# Gastrocnemius metabolites in young male mice bearing orthotopic KPC pancreatic tumours versus saline controls

Young (8-week-old) male mice were implanted in the pancreas with KPC cells, mouse pancreatic cancer cells carrying mutant Kras and p53 that cause tumours and cachexia. Saline-injected mice of the same age were controls. Gastrocnemius muscle was harvested at the humane endpoint and its metabolites measured by positive-mode reversed-phase mass spectrometry.

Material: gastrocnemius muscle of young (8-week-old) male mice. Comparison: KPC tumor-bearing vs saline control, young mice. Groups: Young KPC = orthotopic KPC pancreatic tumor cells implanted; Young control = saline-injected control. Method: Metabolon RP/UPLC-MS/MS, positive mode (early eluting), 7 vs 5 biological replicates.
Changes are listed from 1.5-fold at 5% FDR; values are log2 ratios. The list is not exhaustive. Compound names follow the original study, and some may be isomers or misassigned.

Of 447 compounds compared, 41 were higher and 30 lower in “Young KPC” than in “Young control”.

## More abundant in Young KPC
Putrescine: +2.2, 7/7 agree; 2-Hydroxy-3-methylvaleric acid: +1.8, 7/7 agree; 1-Methyl-4-imidazoleacetic acid: +1.6, 7/7 agree; N-Glycolylneuraminic acid: +1.6, 7/7 agree; CAR 22:4 (tentative): +1.6, 7/7 agree; N6,N6,N6-Trimethyllysine: +1.5, 7/7 agree; CDP-choline: +1.5, 6/7 agree; Isoleucylglycine: +1.4, 7/7 agree; 2-Hydroxybutyric acid or 2-Hydroxyisobutyric acid: +1.4, 7/7 agree; N-Acetylputrescine: +1.4, 6/7 agree; Valylglycine: +1.4, 7/7 agree; Kynurenine: +1.4, 7/7 agree; N1-Methyl-2-pyridone-5-carboxamide: +1.3, 7/7 agree; CAR 5:0: +1.3, 7/7 agree; N1-Methyl-4-pyridone-3-carboxamide: +1.3, 7/7 agree; 2-Hydroxyisovaleric acid: +1.2, 7/7 agree; PC P-16:0/20:4 (tentative): +1.2, 7/7 agree; Leucine: +1.2, 7/7 agree; PC P-16:0/18:2 (tentative): +1.2, 7/7 agree; 7-Methylguanine: +1.2, 7/7 agree; 2-Methylcitric acid: +1.2, 7/7 agree; 1-Methyladenosine: +1.2, 7/7 agree; 2-Hydroxyisocaproic acid: +1.1, 7/7 agree; DG 18:0_22:6 (tentative): +1.1, 7/7 agree; CAR 20:4: +1.0, 7/7 agree; Sphingadienine: +1.0, 7/7 agree; Isoleucine: +0.9, 7/7 agree.
Choline: +0.9, 6/7 agree; Sphingosine: +0.8, 7/7 agree; N,N,N-Trimethyl-alanylproline betaine: +0.8, 7/7 agree; N-Acetylserine: +0.8, 7/7 agree; Valine: +0.8, 7/7 agree; Hydroxytrimethyllysine (tentative): +0.7, 7/7 agree; PC P-16:0/18:1 (tentative): +0.7, 7/7 agree; N-Acetylneuraminic acid: +0.7, 7/7 agree; myo-Inositol: +0.7, 7/7 agree; Cer 18:1;O2/18:0 (tentative): +0.7, 7/7 agree; Phenylalanine: +0.7, 6/7 agree; PC P-16:0/16:0 (tentative): +0.7, 7/7 agree; gamma-Glutamylleucine: +0.6, 7/7 agree; PC P-16:0/16:1 (tentative): +0.6, 7/7 agree.

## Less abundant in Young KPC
NADH: -2.6, 7/7 agree; Hydroxyproline: -2.2, 7/7 agree; Spermine: -1.8, 7/7 agree; FA 18:3: -1.4, 6/7 agree; CAR 4:0;OH: -1.2, 7/7 agree; Palmitoleic acid: -1.2, 7/7 agree; PG 16:0_18:2: -1.2, 7/7 agree; PI 16:0/20:4 (tentative): -1.2, 7/7 agree.
N-Methylproline: -1.0, 7/7 agree; Orotidine: -1.0, 7/7 agree; N-delta-Acetylornithine: -1.0, 7/7 agree; Guanidoacetic acid: -0.9, 7/7 agree; Methionine sulfoxide: -0.9, 7/7 agree; PC 14:0/16:0: -0.9, 7/7 agree; Methyl glucopyranoside: -0.9, 7/7 agree; PG 16:0_18:1: -0.9, 7/7 agree.
PI 16:0/18:2: -0.8, 7/7 agree; PC 16:1/18:3 (tentative): -0.8, 7/7 agree; PC 16:0/16:1 (tentative): -0.8, 6/7 agree; FMN: -0.7, 7/7 agree; PC 18:2/18:3 (tentative): -0.7, 7/7 agree; 4-Hydroxynonenal-glutathione: -0.7, 7/7 agree; PC 16:0/18:3 (tentative): -0.7, 7/7 agree; N-Methyl-GABA: -0.7, 7/7 agree.
NAD+: -0.7, 7/7 agree; PE 16:0/18:2: -0.6, 7/7 agree; PC 16:0/16:0: -0.6, 7/7 agree; PC 16:0/20:3 (tentative): -0.6, 7/7 agree; Ornithine: -0.6, 7/7 agree; PE 18:1/20:4 (tentative): -0.6, 7/7 agree.

Leucine, isoleucine and small dipeptides such as valylglycine and isoleucylglycine increase, consistent with muscle protein breakdown. 1-Methyl-4-imidazoleacetic acid, the main breakdown product of histamine, is about threefold higher. In polyamine metabolism, putrescine and N-acetylputrescine rise while spermine falls.